**At5g42220, AT5g42220/K5J14_2, Arabidopsis thaliana [AT5G42220]**

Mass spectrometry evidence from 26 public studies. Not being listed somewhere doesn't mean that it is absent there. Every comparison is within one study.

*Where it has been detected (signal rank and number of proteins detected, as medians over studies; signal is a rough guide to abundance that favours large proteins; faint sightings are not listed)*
- leaf epidermis (Arabidopsis thaliana with Fusarium graminearum) | #1400 of 3600 (1 study)
- leaf epidermis | #1400 of 3700 (1 study)
- mature pollen | #1500 of 3700 (1 study)
- whole plant | #2100 of 6500 (3 studies, 1300 to 3900)
- cultured cells | #1900 of 4700 (2 studies, 880 to 2900)
- leaf | #1900 of 4300 (1 study)
- seedling | #2300 of 4600 (11 studies, middle half 1900 to 2500)
- root | #3100 of 6600 (3 studies, 2600 to 4700)
- seed | #4100 of 7800 (1 study)

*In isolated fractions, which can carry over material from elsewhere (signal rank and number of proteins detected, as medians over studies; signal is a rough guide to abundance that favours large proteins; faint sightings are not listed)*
- cell suspension culture, soluble fraction | #690 of 6000 (1 study)

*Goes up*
- whole Arabidopsis thaliana plants | var1-1 mutant vs wild type, under cold stress at 12 °C | 1.8-fold (n=3)
- Arabidopsis thaliana plants | nitrogen starvation vs control with nitrogen, in atg5 knockout | 1.8-fold (n=4)
- Arabidopsis thaliana plants | nitrogen starvation vs control with nitrogen, in atg7 knockout | 1.6-fold (n=4)

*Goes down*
- Arabidopsis thaliana Col-0 plants | carbon starvation vs control with carbon | 3.7-fold (n=4)
- Arabidopsis thaliana plants | carbon starvation vs control with carbon, in atg5 knockout | 1.5-fold (n=4)
- Arabidopsis thaliana plants | carbon starvation vs control with carbon, in atg7 knockout | 1.6-fold (n=4)
- Arabidopsis thaliana plants | carbon starvation vs control with carbon, in atg8 nine-gene mutant | 2.1-fold (n=4)

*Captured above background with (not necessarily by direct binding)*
- GFP-trap pull-downs from rosette leaves of Arabidopsis thaliana 6 h after Pf0-1 avrRps4 infiltration | YFP-PAD4 pull-down vs YFP alone | 4.9-fold (n=4)
- anti-HA immunoprecipitates from Arabidopsis thaliana seedlings | 3HA-FBW2 pull-down vs Col-0 control | quantified only in FBW2 bait (n=4)